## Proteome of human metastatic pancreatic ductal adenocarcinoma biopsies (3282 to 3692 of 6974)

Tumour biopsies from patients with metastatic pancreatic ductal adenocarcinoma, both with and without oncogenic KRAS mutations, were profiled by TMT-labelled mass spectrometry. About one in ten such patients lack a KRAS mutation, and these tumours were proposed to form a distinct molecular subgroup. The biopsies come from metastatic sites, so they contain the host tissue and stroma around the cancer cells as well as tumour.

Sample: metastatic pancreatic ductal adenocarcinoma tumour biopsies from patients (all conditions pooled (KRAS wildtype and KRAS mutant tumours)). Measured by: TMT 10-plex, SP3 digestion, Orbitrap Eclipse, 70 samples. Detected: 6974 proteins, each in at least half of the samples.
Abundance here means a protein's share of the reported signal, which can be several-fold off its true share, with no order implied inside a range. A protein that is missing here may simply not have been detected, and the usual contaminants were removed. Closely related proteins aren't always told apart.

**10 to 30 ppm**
Gene	Protein
AARSD1	Alanyl-tRNA editing protein Aarsd1
AATF	Protein AATF
ABCB1	ATP-dependent translocase ABCB1
ABCC1	Multidrug resistance-associated protein 1
ABHD10	Palmitoyl-protein thioesterase ABHD10, mitochondrial
ABLIM1	Actin-binding LIM protein 1
ACE	Angiotensin-converting enzyme
ACOT8	Acyl-coenzyme A thioesterase 8
ADAM9	Disintegrin and metalloproteinase domain-containing protein 9
ADI1	Acireductone dioxygenase
ADIRF	Adipogenesis regulatory factor
AFMID	Kynurenine formamidase
AGA	N(4)-(beta-N-acetylglucosaminyl)-L-asparaginase
AGO1	Protein argonaute-1
AGPAT2	1-acyl-sn-glycerol-3-phosphate acyltransferase beta
AHCTF1	Protein ELYS
AIP	AH receptor-interacting protein
AK4	Adenylate kinase 4, mitochondrial
AKAP8	A-kinase anchor protein 8
AKAP8L	A-kinase anchor protein 8-like
AKT2	RAC-beta serine/threonine-protein kinase
ALAS1	5-aminolevulinate synthase, non-specific, mitochondrial
AMACR	Alpha-methylacyl-CoA racemase
AMT	Aminomethyltransferase, mitochondrial
ANG	Angiogenin
ANGPTL2	Angiopoietin-related protein 2
ANKRD44	Serine/threonine-protein phosphatase 6 regulatory ankyrin repeat subunit B
ANO6	Anoctamin-6
AOC1	Diamine oxidase [copper-containing]
AP1AR	AP-1 complex-associated regulatory protein
AP1M2	AP-1 complex subunit mu-2
APOO	MICOS complex subunit MIC26
AQP9	Aquaporin-9
ARHGAP25	Rho GTPase-activating protein 25
ARMCX3	Armadillo repeat-containing X-linked protein 3
AS3MT	Arsenite methyltransferase
ASCC2	Activating signal cointegrator 1 complex subunit 2
ASCC3	Activating signal cointegrator 1 complex subunit 3
ATF7IP	Activating transcription factor 7-interacting protein 1
ATP1B3	Sodium/potassium-transporting ATPase subunit beta-3
ATP5PF	ATP synthase peripheral stalk subunit F6, mitochondrial
ATP6V1E1	V-type proton ATPase subunit E 1
AVL9	Late secretory pathway protein AVL9 homolog
BABAM1	BRISC and BRCA1-A complex member 1
BCAS1	Breast carcinoma-amplified sequence 1
BCAT1	Branched-chain-amino-acid aminotransferase, cytosolic
BCKDK	Branched-chain alpha-ketoacid dehydrogenase kinase
BCR	Breakpoint cluster region protein
BCS1L	Mitochondrial chaperone BCS1
BDH2	Dehydrogenase/reductase SDR family member 6
BECN1	Beclin-1
BET1	BET1 homolog
BMP1	Bone morphogenetic protein 1
BOD1L1	Biorientation of chromosomes in cell division protein 1-like 1
BRD3	Bromodomain-containing protein 3
BTD	Biotinidase
BUD31	Protein BUD31 homolog
C11orf54	Ester hydrolase C11orf54
C19orf53	Leydig cell tumor 10 kDa protein homolog
C4BPB	C4b-binding protein beta chain
C8G	Complement component C8 gamma chain
CAMK2G	Calcium/calmodulin-dependent protein kinase type II subunit gamma
CARS2	Probable cysteine--tRNA ligase, mitochondrial
CASP6	Caspase-6
CASP7	Caspase-7
CBFB	Core-binding factor subunit beta
CC2D1B	Coiled-coil and C2 domain-containing protein 1B
CCDC12	Coiled-coil domain-containing protein 12
CCDC88A	Girdin
CD276	CD276 antigen
CD5L	CD5 antigen-like
CD99	CD99 antigen
CDC42EP4	Cdc42 effector protein 4
CDCP1	CUB domain-containing protein 1
CDK11B	Cyclin-dependent kinase 11B
CDK12	Cyclin-dependent kinase 12
CDK5RAP3	CDK5 regulatory subunit-associated protein 3
CDK6	Cyclin-dependent kinase 6
CDKN2AIP	CDKN2A-interacting protein
CHAMP1	Chromosome alignment-maintaining phosphoprotein 1
CHGA	Chromogranin-A
CHMP1A	Charged multivesicular body protein 1a
CHMP1B	Charged multivesicular body protein 1b
CHMP5	Charged multivesicular body protein 5
CHTOP	Chromatin target of PRMT1 protein
CLEC4G	C-type lectin domain family 4 member G
CLEC4M	C-type lectin domain family 4 member M
CLPTM1L	Lipid scramblase CLPTM1L
COASY	Bifunctional coenzyme A synthase
COPS5	COP9 signalosome complex subunit 5
CPB2	Carboxypeptidase B2
CPSF3	Cleavage and polyadenylation specificity factor subunit 3
CRK	Adapter molecule crk
CRLF3	Cytokine receptor-like factor 3
CRMP1	Dihydropyrimidinase-related protein 1
CRYBG1	Beta/gamma crystallin domain-containing protein 1
CSPG4	Chondroitin sulfate proteoglycan 4
CTHRC1	Collagen triple helix repeat-containing protein 1
CTSA	Lysosomal protective protein
CWC27	Spliceosome-associated protein CWC27 homolog
CXADR	Coxsackievirus and adenovirus receptor
CYC1	Cytochrome c1, heme protein, mitochondrial
CYP2S1	Cytochrome P450 2S1
CZIB	CXXC motif containing zinc binding protein
DBR1	Lariat debranching enzyme
DCAF11	DDB1- and CUL4-associated factor 11
DCAF7	DDB1- and CUL4-associated factor 7
DCTN5	Dynactin subunit 5
DCTN6	Dynactin subunit 6
DDX3Y	ATP-dependent RNA helicase DDX3Y
DDX50	ATP-dependent RNA helicase DDX50
DENND4C	DENN domain-containing protein 4C
DFFA	DNA fragmentation factor subunit alpha
DHRS1	Dehydrogenase/reductase SDR family member 1
DHX36	ATP-dependent DNA/RNA helicase DHX36
DHX37	Probable ATP-dependent RNA helicase DHX37
DHX38	Pre-mRNA-splicing factor ATP-dependent RNA helicase PRP16
DIABLO	Diablo IAP-binding mitochondrial protein
DKK1	Dickkopf-related protein 1
DLGAP4	Disks large-associated protein 4
DMTN	Dematin
DMXL2	DmX-like protein 2
DNAJB14	DnaJ homolog subfamily B member 14
DNAJC25	DnaJ homolog subfamily C member 25
DOCK5	Dedicator of cytokinesis protein 5
DPF2	Zinc finger protein ubi-d4
DRG2	Developmentally-regulated GTP-binding protein 2
DTYMK	Thymidylate kinase
ECHDC2	Enoyl-CoA hydratase domain-containing protein 2, mitochondrial
EDIL3	EGF-like repeat and discoidin I-like domain-containing protein 3
EEF2K	Eukaryotic elongation factor 2 kinase
EGLN1	Egl nine homolog 1
EIF2B1	Translation initiation factor eIF2B subunit alpha
EIF2B3	Translation initiation factor eIF2B subunit gamma
EIF3E	Eukaryotic translation initiation factor 3 subunit E
EIF4EBP1	Eukaryotic translation initiation factor 4E-binding protein 1
EIPR1	EARP and GARP complex-interacting protein 1
ELMO1	Engulfment and cell motility protein 1
ELOB	Elongin-B
ELP1	Elongator complex protein 1
ELP2	Elongator complex protein 2
EML3	Echinoderm microtubule-associated protein-like 3
ENPP4	Bis(5'-adenosyl)-triphosphatase ENPP4
EPX	Eosinophil peroxidase
ERGIC2	Endoplasmic reticulum-Golgi intermediate compartment protein 2
EXOC3	Exocyst complex component 3
EXOC6B	Exocyst complex component 6B
EXOSC1	Exosome complex component CSL4
F10	Coagulation factor X
FAM20B	Glycosaminoglycan xylosylkinase
FCGBP	IgGFc-binding protein
FCGRT	IgG receptor FcRn large subunit p51
FERMT1	Fermitin family homolog 1
FGFBP1	Fibroblast growth factor-binding protein 1
FILIP1L	Filamin A-interacting protein 1-like
FKBP8	Peptidyl-prolyl cis-trans isomerase FKBP8
FN3K	Fructosamine-3-kinase
FNBP1L	Formin-binding protein 1-like
FRG1	Protein FRG1
FRYL	Protein furry homolog-like
FTO	Alpha-ketoglutarate-dependent dioxygenase FTO
FYB1	FYN-binding protein 1
FYTTD1	UAP56-interacting factor
GALNT5	Polypeptide N-acetylgalactosaminyltransferase 5
GALT	Galactose-1-phosphate uridylyltransferase
GAMT	Guanidinoacetate N-methyltransferase
GCSH	Glycine cleavage system H protein, mitochondrial
GIMAP1	GTPase IMAP family member 1
GLI2	Zinc finger protein GLI2
GLYATL1	Glycine N-acyltransferase-like protein 1
GMPPA	Mannose-1-phosphate guanylyltransferase regulatory subunit alpha
GNAO1	Guanine nucleotide-binding protein G(o) subunit alpha
GNPDA1	Glucosamine-6-phosphate deaminase 1
GPATCH8	G patch domain-containing protein 8
GPC1	Glypican-1
GPR107	Protein GPR107
GPRC5C	G-protein coupled receptor family C group 5 member C
GRWD1	Glutamate-rich WD repeat-containing protein 1
GSDMB	Gasdermin-B
HAX1	HCLS1-associated protein X-1
HCCS	Holocytochrome c-type synthase
HDAC7	Histone deacetylase 7
HEATR1	HEAT repeat-containing protein 1
HNRNPLL	Heterogeneous nuclear ribonucleoprotein L-like
HSP90AB4P	Putative heat shock protein HSP 90-beta 4
IDH3B	Isocitrate dehydrogenase [NAD] subunit beta, mitochondrial
IFIT5	Interferon-induced protein with tetratricopeptide repeats 5
IGBP1	Immunoglobulin-binding protein 1
IGFBP3	Insulin-like growth factor-binding protein 3
IGLV8-61	Immunoglobulin lambda variable 8-61
IL4I1	L-amino-acid oxidase
INTS13	Integrator complex subunit 13
INTS3	Integrator complex subunit 3
IRF2BP1	Interferon regulatory factor 2-binding protein 1
ISY1	Pre-mRNA-splicing factor ISY1 homolog
ITGB3	Integrin beta-3
KCMF1	E3 ubiquitin-protein ligase KCMF1
KDM1A	Lysine-specific histone demethylase 1A
KDSR	3-ketodihydrosphingosine reductase
KPNA1	Importin subunit alpha-5
KPNA6	Importin subunit alpha-7
L1CAM	Neural cell adhesion molecule L1
LAMA2	Laminin subunit alpha-2
LARP4	La-related protein 4
LGALS8	Galectin-8
MAGEB2	Melanoma-associated antigen B2
MAN2B1	Lysosomal alpha-mannosidase
MAVS	Mitochondrial antiviral-signaling protein
ME1	NADP-dependent malic enzyme
MET	Hepatocyte growth factor receptor
MFAP1	Microfibrillar-associated protein 1
MGAT2	Alpha-1,6-mannosyl-glycoprotein 2-beta-N-acetylglucosaminyltransferase
MGST1	Microsomal glutathione S-transferase 1
MICAL1	[F-actin]-monooxygenase MICAL1
MICALL2	MICAL-like protein 2
MICU1	Calcium uptake protein 1, mitochondrial
MIOS	GATOR2 complex protein MIOS
MLPH	Melanophilin
MON2	Protein MON2 homolog
MOV10	Helicase MOV-10
MPDZ	Multiple PDZ domain protein
MPHOSPH10	U3 small nucleolar ribonucleoprotein protein MPP10
MPP1	55 kDa erythrocyte membrane protein
MRPL11	Large ribosomal subunit protein uL11m
MRPL12	Large ribosomal subunit protein bL12m
MRPL15	Large ribosomal subunit protein uL15m
MRPL38	Large ribosomal subunit protein mL38
MRPL43	Large ribosomal subunit protein mL43
MRPL58	Large ribosomal subunit protein mL62
MRPS15	Small ribosomal subunit protein uS15m
MRPS26	Small ribosomal subunit protein mS26
MSR1	Macrophage scavenger receptor types I and II
MTHFD1L	Monofunctional C1-tetrahydrofolate synthase, mitochondrial
MTOR	Serine/threonine-protein kinase mTOR
MTPN	Myotrophin
MTR	Methionine synthase
MTSS1	Protein MTSS 1
MYEF2	Myelin expression factor 2
MYO5B	Unconventional myosin-Vb
NAT1	Arylamine N-acetyltransferase 1
NAT8	N-acetyltransferase 8
NAXD	ATP-dependent (S)-NAD(P)H-hydrate dehydratase
NCK2	Cytoplasmic protein NCK2
NDUFA11	NADH dehydrogenase [ubiquinone] 1 alpha subcomplex subunit 11
NDUFA5	NADH dehydrogenase [ubiquinone] 1 alpha subcomplex subunit 5
NDUFAF2	NADH dehydrogenase [ubiquinone] 1 alpha subcomplex assembly factor 2
NDUFB6	NADH dehydrogenase [ubiquinone] 1 beta subcomplex subunit 6
NDUFB8	NADH dehydrogenase [ubiquinone] 1 beta subcomplex subunit 8, mitochondrial
NDUFB9	NADH dehydrogenase [ubiquinone] 1 beta subcomplex subunit 9
NDUFV2	NADH dehydrogenase [ubiquinone] flavoprotein 2, mitochondrial
NDUFV3	NADH dehydrogenase [ubiquinone] flavoprotein 3, mitochondrial
NEB	Nebulin
NEDD8	Ubiquitin-like protein NEDD8
NFS1	Cysteine desulfurase
NHLRC3	NHL repeat-containing protein 3
NHSL3	NHS-like protein 3
NIP7	60S ribosome subunit biogenesis protein NIP7 homolog
NRP1	Neuropilin-1
NUP160	Nuclear pore complex protein Nup160
NUP205	Nuclear pore complex protein Nup205
NUP37	Nucleoporin Nup37
OCIAD2	OCIA domain-containing protein 2
ODR4	Protein odr-4 homolog
OGA	Protein O-GlcNAcase
OLFML1	Olfactomedin-like protein 1
OSBPL11	Oxysterol-binding protein-related protein 11
OSBPL2	Oxysterol-binding protein-related protein 2
PAIP1	Polyadenylate-binding protein-interacting protein 1
PARN	Poly(A)-specific ribonuclease PARN
PARP10	Protein mono-ADP-ribosyltransferase PARP10
PDCD6	Programmed cell death protein 6
PDE12	2',5'-phosphodiesterase 12
PDLIM4	PDZ and LIM domain protein 4
PELP1	Proline-, glutamic acid- and leucine-rich protein 1
PFDN1	Prefoldin subunit 1
PGLS	6-phosphogluconolactonase
PHAX	Phosphorylated adapter RNA export protein
PHF3	PHD finger protein 3
PHLDB2	Pleckstrin homology-like domain family B member 2
PIK3R4	Phosphoinositide 3-kinase regulatory subunit 4
PKN1	Serine/threonine-protein kinase N1
PLPBP	Pyridoxal phosphate homeostasis protein
PLTP	Phospholipid transfer protein
PLXDC2	Plexin domain-containing protein 2
PNO1	RNA-binding protein PNO1
POFUT2	GDP-fucose protein O-fucosyltransferase 2
POGLUT1	Protein O-glucosyltransferase 1
POLDIP3	Polymerase delta-interacting protein 3
POLR1A	DNA-directed RNA polymerase I subunit RPA1
PPAN	Suppressor of SWI4 1 homolog
PPHLN1	Periphilin-1
PPP1CB	Serine/threonine-protein phosphatase PP1-beta catalytic subunit
PPP1R10	Serine/threonine-protein phosphatase 1 regulatory subunit 10
PPP4R2	Serine/threonine-protein phosphatase 4 regulatory subunit 2
PPP6R2	Serine/threonine-protein phosphatase 6 regulatory subunit 2
PQBP1	Polyglutamine-binding protein 1
PRPF39	Pre-mRNA-processing factor 39
PRPS2	Ribose-phosphate pyrophosphokinase 2
PSD3	PH and SEC7 domain-containing protein 3
PSMD13	26S proteasome non-ATPase regulatory subunit 13
PTGES2	Prostaglandin E synthase 2
PTPN2	Tyrosine-protein phosphatase non-receptor type 2
PTRH2	Peptidyl-tRNA hydrolase 2, mitochondrial
PTTG1IP	Pituitary tumor-transforming gene 1 protein-interacting protein
PYGM	Glycogen phosphorylase, muscle form
RAB13	Ras-related protein Rab-13
RAB2B	Ras-related protein Rab-2B
RABGEF1	Rab5 GDP/GTP exchange factor
RABL3	Rab-like protein 3
RAC2	Ras-related C3 botulinum toxin substrate 2
RASAL3	RAS protein activator like-3
RBM26	RNA-binding protein 26
REEP6	Receptor expression-enhancing protein 6
REPS1	RalBP1-associated Eps domain-containing protein 1
RETREG3	Reticulophagy regulator 3
REXO2	Oligoribonuclease, mitochondrial
RNASE3	Eosinophil cationic protein
RPAP3	RNA polymerase II-associated protein 3
RPS27L	Ribosomal protein eS27-like
RSU1	Ras suppressor protein 1
RTF2	Replication termination factor 2
RUFY3	Protein RUFY3
RUSF1	RUS family member 1
S100A13	Protein S100-A13
SAP30BP	SAP30-binding protein
SCAF11	Protein SCAF11
SCAMP4	Secretory carrier-associated membrane protein 4
SEC16B	Protein transport protein Sec16B
SELENOP	Selenoprotein P
SEPTIN4	Septin-4
SERF2	Small EDRK-rich factor 2
SF3A2	Splicing factor 3A subunit 2
SF3B5	Splicing factor 3B subunit 5
SH3BP1	SH3 domain-binding protein 1
SIGLEC1	Sialoadhesin
SLBP	Histone RNA hairpin-binding protein
SLC17A5	Sialin
SLC22A1	Solute carrier family 22 member 1
SLC25A18	Mitochondrial glutamate carrier 2
SLC30A7	Zinc transporter 7
SLC35D1	Nucleotide sugar transporter SLC35D1
SLC39A11	Zinc transporter ZIP11
SLC4A1AP	Kanadaptin
SLCO1B1	Solute carrier organic anion transporter family member 1B1
SLMAP	Sarcolemmal membrane-associated protein
SMARCA1	SWI/SNF-related matrix-associated actin-dependent regulator of chromatin subfamily A member 1
SMARCA2	SWI/SNF-related matrix-associated actin-dependent regulator of chromatin subfamily A member 2
SMCR8	Guanine nucleotide exchange protein SMCR8
SMPD3	Sphingomyelin phosphodiesterase 3
SMTN	Smoothelin
SNRPA1	U2 small nuclear ribonucleoprotein A'
SNRPB2	U2 small nuclear ribonucleoprotein B''
SNRPE	Small nuclear ribonucleoprotein E
SNX18	Sorting nexin-18
SON	Protein SON
SOS1	Son of sevenless homolog 1
SPART	Spartin
SPTLC1	Serine palmitoyltransferase 1
SRBD1	S1 RNA-binding domain-containing protein 1
SRRM1	Serine/arginine repetitive matrix protein 1
ST14	Suppressor of tumorigenicity 14 protein
STAT5A	Signal transducer and activator of transcription 5A
STK38	Serine/threonine-protein kinase 38
STK4	Serine/threonine-protein kinase 4
STRN3	Striatin-3
STUB1	E3 ubiquitin-protein ligase CHIP
SULF1	Extracellular sulfatase Sulf-1
SYAP1	Synapse-associated protein 1
SYMPK	Symplekin
TACC1	Transforming acidic coiled-coil-containing protein 1
TAOK1	Serine/threonine-protein kinase TAO1
TATDN1	Deoxyribonuclease TATDN1
TBL3	Transducin beta-like protein 3
TCEAL4	Transcription elongation factor A protein-like 4
TERF2	Telomeric repeat-binding factor 2
THOC5	THO complex subunit 5
TIMM13	Mitochondrial import inner membrane translocase subunit Tim13
TIMM50	Mitochondrial import inner membrane translocase subunit TIM50
TJP3	Tight junction protein ZO-3
TMEM214	Transmembrane protein 214
TMEM41B	Transmembrane protein 41B
TMEM87B	Transmembrane protein 87B
TMLHE	Trimethyllysine dioxygenase, mitochondrial
TMTC3	Protein O-mannosyl-transferase TMTC3
TMX2	Thioredoxin-related transmembrane protein 2
TNS2	Tensin-2
TOMM22	Mitochondrial import receptor subunit TOM22 homolog
TOR4A	Torsin-4A
TRIP4	Activating signal cointegrator 1
TUBAL3	Tubulin alpha chain-like 3
UBE2H	Ubiquitin-conjugating enzyme E2 H
UBE2Z	Ubiquitin-conjugating enzyme E2 Z
UBL5	Ubiquitin-like protein 5
UNC93B1	Protein unc-93 homolog B1
USP48	Ubiquitin carboxyl-terminal hydrolase 48
UTP15	U3 small nucleolar RNA-associated protein 15 homolog
VKORC1	Vitamin K epoxide reductase complex subunit 1
VPS11	Vacuolar protein sorting-associated protein 11 homolog
VPS13A	Intermembrane lipid transfer protein VPS13A
VPS35L	VPS35 endosomal protein-sorting factor-like
WDR18	WD repeat-containing protein 18
WDR26	WD repeat-containing protein 26
WDR3	WD repeat-containing protein 3
WDR36	WD repeat-containing protein 36
WDR77	Methylosome protein WDR77
WRNIP1	ATPase WRNIP1
WWP1	NEDD4-like E3 ubiquitin-protein ligase WWP1
XRCC4	DNA repair protein XRCC4
XRN1	5'-3' exoribonuclease 1
YIPF4	Protein YIPF4
YTHDC2	3'-5' RNA helicase YTHDC2